== Rattus norvegicus Arpc3_predicted, Actin-related protein 2/3 complex subunit 3 ==

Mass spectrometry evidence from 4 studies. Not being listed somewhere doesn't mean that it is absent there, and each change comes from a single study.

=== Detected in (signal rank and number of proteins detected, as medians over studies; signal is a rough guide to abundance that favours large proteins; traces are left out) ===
visual cortex  no. 1200 of 1900 (1 study)
cardiomyocyte-neuron co-culture  no. 1400 of 2500 (1 study)
INS-1E cells  no. 1600 of 2500 (1 study)
liver  no. 2400 of 3500 (1 study)